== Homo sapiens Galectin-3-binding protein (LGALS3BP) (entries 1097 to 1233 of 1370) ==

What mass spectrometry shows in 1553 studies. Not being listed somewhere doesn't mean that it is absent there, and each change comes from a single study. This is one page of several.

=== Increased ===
- severe alcohol-related hepatitis vs healthy liver, in RIPA-soluble protein fraction of human liver tissue: 2× (n=11)
- compound T (48 h) vs DMSO, in human LNCaP cells: 1.6× (n=3)
- day 15 of differentiation vs day 0, wild type, in human LUHMES cells differentiated towards neurons in culture: quantified only in WT day 15 (n=3)
- lung adenocarcinoma vs matched adjacent normal lung, in surgically resected lung tissue from lung adenocarcinoma patients: 2.7× (n=22)
- fibrotic honeycomb airways vs non-fibrotic control airways, in airway cells laser-microdissected from human lung tissue sections: 2.2× (n=6)
- fibrotic honeycomb airways vs fibrotic uninvolved airways, in airway cells laser-microdissected from human lung tissue sections: 2.3× (n=10)
- lung adenocarcinoma vs squamous cell carcinoma, in formalin-fixed paraffin-embedded non-small cell lung cancer tissue: 2.3× (n=14)
- M1 macrophages vs monocytes, in monocyte-derived myeloid cells from healthy human blood donors vs monocytes from healthy human blood donors: 3.6× (n=3)
- co-culture with neural progenitor cells vs spheroids alone, in human MCF-7 breast cancer cells FACS-sorted from 3D spheroids: 2.2× (n=4)
- CDS2 knockout vs control sgRNA, in human MCF7 breast cancer cells: 1.7× (n=4)
- Melbourne Medium vs conventional DMEM, both in 2D culture, in human MCF-7 breast cancer cells: 1.6× (n=4)
- palbociclib (7 days) vs DMSO, in serum-containing medium, in human MDA-MB-231 breast cancer cells: 2.3× (n=2)
- palbociclib (7 days) vs DMSO, serum-free medium for the last 24 h, in human MDA-MB-231 breast cancer cells: 2.1× (n=3)
- MDA-MB-231 triple-negative breast cancer cells vs non-tumorigenic MCF-10A cells, in human MDA-MB-231 breast cancer cells vs human MCF-10A breast epithelial cells: 1.8× (n=9)
- formalin-fixed paraffin-embedded vs fresh frozen preservation, in WHO grade I meningioma tumour tissue from patients: 2.1× (n=8)
- doxycycline-induced EWSR1-FLI1 knockdown vs untreated, in human MHH-ES-1 Ewing sarcoma cells with doxycycline-inducible EWSR1-FLI1 shRNA: 1.8× (n=3)
- PMA vs untreated, in human MO3.13 oligodendroglial cell line: 2× (n=3)
- interferon gamma (M1 polarisation) vs M-CSF-only control, in surface proteins of human monocyte-derived macrophages differentiated in culture from CD14+ blood monocytes: 17× (n=2)
- M1 polarization (LPS + IFN-gamma) vs M2 polarization (IL-4 + IL-13), in in vitro polarized macrophages derived from blood monocytes of healthy donors: 9.4× (n=3)
- ALKAL2 with lorlatinib vs ALKAL2 alone, 24 h, in human NB1 neuroblastoma cells: 1.3× (n=2)
- day 120 vs day 40 in hSYN1::dTomato+ neurons, in hSYN1::dTomato-positive cells FACS-sorted from telencephalic organoids grown from human H9 dual reporter stem cells: 1.3× (n=3)
- DOT1L inhibitor plus EZH2 inhibitor vs DMSO, in human OCI-Ly18 diffuse large B cell lymphoma cells: 1.6× (n=4)
- DOT1L inhibitor plus EZH2 inhibitor vs DMSO, in human OCI-Ly8 diffuse large B cell lymphoma cells: 2.3× (n=4)
- radioresistant OE33R vs parental radiosensitive OE33P, in human OE33 oesophageal adenocarcinoma cells: 1.6× (n=4)
- doxycycline-induced CDS2 knockout vs DMSO vehicle, in human OMM2.5 uveal melanoma cells expressing Cas9 with a doxycycline-inducible CDS2 sgRNA: 1.5× (n=3)
- RMC-7977 (168 h) vs DMSO, in human PANC-1 pancreatic cancer cells: 3.6× (n=3)
- acinar cell carcinoma vs normal, in formalin-fixed paraffin-embedded pancreas tissue from people: 30× (n=9)
- pancreatoblastoma vs normal, in formalin-fixed paraffin-embedded pancreas tissue from people: 41× (n=9)
- pancreatic ductal adenocarcinoma vs normal, in formalin-fixed paraffin-embedded pancreas tissue from people: 39× (n=9)
- day 59 duct-like organoids vs day 13 pancreatic progenitors, in pancreatic cells differentiated in vitro from human embryonic stem cell line HUES8: 2.6× (n=3)
- 500 nM brequinar (7 days) vs DMSO, in human PaTu-8902 pancreatic cancer cells: 2× (n=3)
- 5 uM brequinar (7 days) vs DMSO, in human PaTu-8902 pancreatic cancer cells: 1.6× (n=3)
- PC3 prostate cancer cells vs benign RWPE-1 cells, both in MEM, in human PC3 prostate cancer cells vs human RWPE-1 benign prostate epithelial cells: 1.6× (n=3)
- IL-1β priming vs unprimed, in conditioned medium of placenta-derived mesenchymal stromal cells from human donors: 2.1× (n=3)
- signet ring carcinoma cells vs non-cancerous epithelial cells, in laser-microdissected cells from formalin-fixed prostate tissue of a patient with signet ring cell carcinoma: 3.7× (n=3)
- doxycycline-induced EWSR1-FLI1 knockdown vs untreated, in human RD-ES Ewing sarcoma cells with doxycycline-inducible EWSR1-FLI1 shRNA: 1.9× (n=3)
- day 3 vs day 0 of neuronal induction, 2D culture, in human ReNcell neural stem cells differentiated into neurons: 1.6× (n=2)
- day 8 vs day 0 of neuronal induction, 2D culture, in human ReNcell neural stem cells differentiated into neurons: 1.6× (n=2)
- formic acid vs water resuspension of the pellet, in proteinase K-resistant amyloid-enriched pellet from human RT4 bladder cancer cells: 3.4× (n=3)
- 10 µM TBBPA vs DMSO (8 days), in in vitro differentiated human SGBS adipocytes: 1.7× (n=4)
- retinoic acid (7 days) vs vehicle, in human SH-SY5Y neuroblastoma cells: 2.6× (n=3)
- differentiated vs undifferentiated, wild type, in human SH-SY5Y neuroblastoma cells: 1.6× (n=3)
- retinoic acid in 10% FBS for 6 days vs undifferentiated, in human SH-SY5Y neuroblastoma cells: 2.1× (n=3)
- retinoic acid then retinoic acid plus TPA in 10% FBS for 6 days vs undifferentiated, in human SH-SY5Y neuroblastoma cells: 3.1× (n=3)
- retinoic acid in 3% FBS for 6 days vs undifferentiated, in human SH-SY5Y neuroblastoma cells: 1.6× (n=3)
- retinoic acid then retinoic acid plus TPA in 3% FBS for 6 days vs undifferentiated, in human SH-SY5Y neuroblastoma cells: 3× (n=3)
- differentiation for 10 days vs undifferentiated, wild type, in human SH-SY5Y neuroblastoma cells: 2.7× (n=3)
- 3D culture vs 2D culture, in human SK-HEP-1 hepatocellular carcinoma cells: 3.9× (n=4)
- CDS2 knockout vs control sgRNA, in human SK-MEL-2 melanoma cells: 2.6× (n=4)
- primary ciliary dyskinesia vs cystic fibrosis before therapy, in sputum of adults and adolescents: 1.9× (n=29)
- SW620 vs SW480 cells, in human SW620 colorectal adenocarcinoma cells vs human SW480 colorectal adenocarcinoma cells: 2.1× (n=3)
- interferon alpha (10 ng/mL, 16 h) vs untreated, in human THP-1 monocytic cells: 1.7× (n=3)
- 40 nM bis-HTE-dd-cGAMP for 18 h vs untreated, in human THP-1 monocytic cells: 4.2× (n=4)
- heat-inactivated MVA (12 h) vs mock-infected (12 h), in PMA-differentiated human THP-1 macrophages: 3.4× (n=2)
- M1-like polarization (IFN-gamma + LPS) vs M0 macrophages, in PMA-differentiated human THP-1 macrophages: 7.9× (n=3)
- tRNALeu(TAA) transfection vs no tRNA, both with 100 nM camptothecin, in human TOV-112D ovarian cancer cells treated with transfection reagent: quantified only in CPT + tRNALeu (n=3)
- 2% DMSO vs N2B27 medium without DMSO, in human naive pluripotent stem cells differentiated in 2D culture toward trophectoderm: 2.6×
- BAP1 overexpression vs control, in trophoblast organoids derived from human trophoblast stem cells: 3.6× (n=3)
- temozolomide for 13 days vs untreated, in human U251 glioblastoma cells under continuous temozolomide treatment: 1.6× (n=5)
- IFN-γ (24 h) vs untreated control at 24 h, in human U-2 OS osteosarcoma cells: 1.9× (n=3)
- TBXT-inhibiting DARPin D4 vs control DARPin E3_5, both with non-targeting sgRNA, in human UM-Chor1 chordoma cells expressing Cas9: 2.2× (n=3)
- TBXT-inhibiting DARPin D4 vs control DARPin E3_5, both with IGFBP3 knockout, in human UM-Chor1 chordoma cells expressing Cas9: 1.8× (n=3)
- reconditioning with whole blood vs decellularized, in tissue-engineered human veins: 4.1× (n=15)
- TA shRNA knockdown vs no knockdown, both with doxycycline for 9 days, in human WaGa Merkel cell carcinoma cells: 2.8× (n=3)
- TA shRNA knockdown vs wild type (10 days), in human WaGa Merkel cell carcinoma cells: 1.8× (n=3)
- aging vs control, in human WI-38 fibroblast cells: 2.2×

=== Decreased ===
- 22Rv1 prostate cancer cells vs benign RWPE-1 cells, both in MEM, in human 22Rv1 prostate cancer cells vs human RWPE-1 benign prostate epithelial cells: 3× (n=3)
- dBET6-resistant vs parental, in human A1847 ovarian cancer cells: 9.4× (n=4)
- thalidomide-degrader-resistant vs parental, in human A1847 ovarian cancer cells: 6× (n=4)
- CR-1-31-B (10 nM, 36 h) vs DMSO, in human A375 melanoma cells: 2.3× (n=4)
- CR-1-31-B (10 nM, 36 h) vs DMSO, in BRAF-inhibitor-resistant human A375R melanoma cells selected with PLX4032: 3.4× (n=4)
- A. baumannii outer membrane vesicles (100 μg/ml, 3 h) vs PBS, in human A549 lung epithelial cells: 1.3× (n=5)
- SARS-CoV-2 infection (24 h) vs uninfected, in human A549-ACE2 cells: 1.7× (n=2)
- Crohn's disease affected area vs control, in ascending colon biopsies from pediatric patients: 2.2× (n=32)
- ulcerative colitis affected area vs control, in ascending colon biopsies from pediatric patients: 2.7× (n=30)
- Crohn's disease affected area vs non-affected area, in ascending colon biopsies from pediatric patients: 2× (n=32)
- osteogenic induction for 14 days vs growth medium (day 0), mock control cells, in human ASC/TERT1 adipose-derived mesenchymal stem cells carrying an empty vector: 1.7× (n=3)
- osteogenic induction for 14 days vs growth medium (day 0), control shRNA cells, in human ASC/TERT1 adipose-derived mesenchymal stem cells carrying a control shRNA vector: 2× (n=3)
- 7 days storage vs immediate processing, citrate tube, in large extracellular vesicles isolated from blood plasma of healthy adults: 11× (n=3)
- 4 months after COVID-19 vs acute phase, in serum from human adults depleted of abundant proteins: 1.8× (n=16)
- 3 months postpartum vs third trimester of pregnancy, in serum from mothers in a mother-infant cohort: 3.5× (n=22)
- CHIR99021 plus IFN-gamma vs IFN-gamma alone, in concentrated conditioned medium of human bone marrow-derived multipotent stromal cells cultured in serum-free medium: 1.8× (n=4)
- BT-549 triple-negative breast cancer cells vs non-tumorigenic MCF-10A cells, in human BT-549 breast cancer cells vs human MCF-10A breast epithelial cells: 21× (n=9)
- 3D culture vs 2D culture, in human C3A hepatocellular carcinoma cells: 2.4× (n=3)
- SARS-CoV-2 infection (24 h) vs mock, in human Calu-3 cells: 1.6× (n=3)
- development group (neonates and infants) vs children and adults, in brain microvessels isolated from post-mortem human cortex: 5× (n=10)
- 1% blood spike-in vs no blood, in cerebrospinal fluid from human donors: 1.9× (n=4)
- wild-type anastellin (30 µM, 24 h) vs untreated, in conditioned basal media from primary human coronary artery smooth muscle cells: 2.5× (n=3)
- leader vs follower subpopulation, in conditioned medium of human H1299 leader subpopulation cells vs conditioned medium of human H1299 follower subpopulation cells: 4.3× (n=4)
- Q-VD-OPh vs DMSO vehicle, in normal human epidermal keratinocytes cultured from neonatal foreskin: 1.6× (n=3)
- heat shock vs control, in crude chromatin fraction of human HEK293 cells: 1.6× (n=3)
- heat shock followed by recovery vs control, in crude chromatin fraction of human HEK293 cells: 2.1× (n=3)
- MG132 vs untreated, in wild type, in cytosolic fraction of human HEK293 cells: 2.6× (n=3)
- MG132 vs untreated, in wild type, in mitochondria isolated from human HEK293 cells: 1.5× (n=3)
- MG132 vs untreated, in wild type, in human HEK293 cells: 1.9× (n=3)
- BI03058451 (1 µM, 24 h) vs DMSO, in human HEK293 cells: 1.4× (n=3)
- cycloheximide (100 µg/ml, 24 h) vs DMSO, in human HEK293 cells: 1.4× (n=3)
- CC-885 (1 µM, 24 h) vs DMSO, in human HEK293 cells: 1.4× (n=3)
- COX6B1 knockout vs wild type, in human HEK293 cells: 2.1× (n=3)
- MG132 (20 µM, 4 h) vs untreated, in human HEK293 Flp-In T-REx cells expressing PSMA4-miniTurbo: 1.9× (n=4)
- MG132 vs DMSO in cysteine-free medium, in human HEK293T cells: 1.5× (n=4)
- 14 days on 2D polystyrene vs day 0, in CD34-positive hematopoietic stem cells from mobilized peripheral blood of healthy donors, expanded in vitro: 4.8× (n=4)
- 5 µM tebufenpyrad (24 h) vs DMSO solvent control, in culture medium of differentiated human HepaRG cells: 2.4× (n=3)
- 10 µM tebufenpyrad (24 h) vs DMSO solvent control, in culture medium of differentiated human HepaRG cells: 8.1× (n=3)
- 10 µM tebufenpyrad vs DMSO solvent control, 4 h, in culture medium of differentiated human HepaRG cells: 2.1× (n=3)
- 10 µM tebufenpyrad vs DMSO solvent control, 8 h, in culture medium of differentiated human HepaRG cells: 2× (n=3)
- 10 µM tebufenpyrad vs DMSO solvent control, 24 h, in culture medium of differentiated human HepaRG cells: 4× (n=3)
- HNF4A DNA-binding domain deletion vs wild type, at day 16, in immature hepatocytes (day 16 of differentiation) derived from human embryonic stem cells: 19× (n=4)
- diclofenac vs DMSO vehicle, in human HepG2 hepatoma cells: 1.6× (n=3)
- narciclasine (24 h) vs DMSO, in human HMC3 microglial cells: 1.7× (n=3)
- day 2 vs day 0 of neuronal differentiation, in H9 human embryonic stem cells differentiating into induced neurons by NGN2 induction: 1.7× (n=2)
- day 4 vs day 0 of neuronal differentiation, in H9 human embryonic stem cells differentiating into induced neurons by NGN2 induction: 2.6× (n=2)
- day 6 vs day 0 of neuronal differentiation, in H9 human embryonic stem cells differentiating into induced neurons by NGN2 induction: 2.5× (n=2)
- day 8 vs day 0 of neuronal differentiation, in H9 human embryonic stem cells differentiating into induced neurons by NGN2 induction: 2.1× (n=2); this study has 3 more such comparisons
- Crohn's disease vs healthy control, in intestinal biopsies (ileum or colon) from newly diagnosed, treatment-naive patients and healthy controls: 1.5× (n=67)
- TNFα and IL-1β stimulation (14 days) vs unstimulated, in small extracellular vesicles from the supernatant of human iPSC-derived astrocytes: 1.9× (n=5)
- iPSC-derived endothelial cells (day 21) vs undifferentiated iPSCs, in human iPSC-derived endothelial cells vs human induced pluripotent stem cells: 7.1× (n=3)
- day 3 of neuronal differentiation vs undifferentiated iPSCs, in human KOLF2.1J iPSCs differentiated into neurons in culture: 5× (n=5)
- day 7 of neuronal differentiation vs undifferentiated iPSCs, in human KOLF2.1J iPSCs differentiated into neurons in culture: 3.1× (n=5)
- day 10 of neuronal differentiation vs undifferentiated iPSCs, in human KOLF2.1J iPSCs differentiated into neurons in culture: 3.8× (n=5)
- day 14 of neuronal differentiation vs undifferentiated iPSCs, in human KOLF2.1J iPSCs differentiated into neurons in culture: 4× (n=5); this study has 2 more such comparisons
- day 1 vs day 0 of doxycycline-induced NGN3 differentiation, in human NGN3-inducible iPSC-derived neurons (NGN3m line) differentiated in culture: 2.3× (n=3)
- day 3 vs day 0 of doxycycline-induced NGN3 differentiation, in human NGN3-inducible iPSC-derived neurons (NGN3m line) differentiated in culture: 4.1× (n=3)
- day 5 vs day 0 of doxycycline-induced NGN3 differentiation, in human NGN3-inducible iPSC-derived neurons (NGN3m line) differentiated in culture: 1.5× (n=3)
- HSV-1 (MOI 1, 5 days) vs mock infection, in human iPSC-derived (KOLF2.1J) neurons differentiated for 21 days: 1.8× (n=3)
- day 4 of differentiation vs day 0 iPSCs, in human Ff-I01 iPSCs differentiated into hepatocyte-like cells in 2D culture: 2.7× (n=2)
- day 7 of differentiation vs day 0 iPSCs, in human Ff-I01 iPSCs differentiated into hepatocyte-like cells in 2D culture: 9.6× (n=3)
- day 9 of differentiation vs day 0 iPSCs, in human Ff-I01 iPSCs differentiated into hepatocyte-like cells in 2D culture: 6.8× (n=3)
- day 11 of differentiation vs day 0 iPSCs, in human Ff-I01 iPSCs differentiated into hepatocyte-like cells in 2D culture: 5.2× (n=3)
- day 13 of differentiation vs day 0 iPSCs, in human Ff-I01 iPSCs differentiated into hepatocyte-like cells in 2D culture: 2× (n=3)
- apical-out suspension culture vs Matrigel culture, both in differentiation medium for 6 days, in human jejunal enteroids derived from adult stem cells: 2× (n=4)
- chronic BRAF-inhibitor resistant vs parental, both DMSO-treated, in human K029A melanoma cells: 1.5× (n=3)
- pitavastatin plus GGPP vs pitavastatin alone, in BRAF-inhibitor resistant cells, in human K029A melanoma cells: 1.7× (n=3)
- PUM2 siRNA vs non-targeting siRNA, in human KGN granulosa tumor cells: 1.5× (n=3)
- hypoxia (1% O2, 48 h) vs normoxia at day 20, in iPSC-derived kidney organoids at day 20 of differentiation: 1.7× (n=4)
- TGF-β1 (48 h) vs untreated, in culture medium of human kidney PDGFRβ+ mesenchymal cells: 1.3× (n=3)
- TGF-β1 (72 h) vs untreated, in culture medium of human kidney PDGFRβ+ mesenchymal cells: 1.4× (n=3)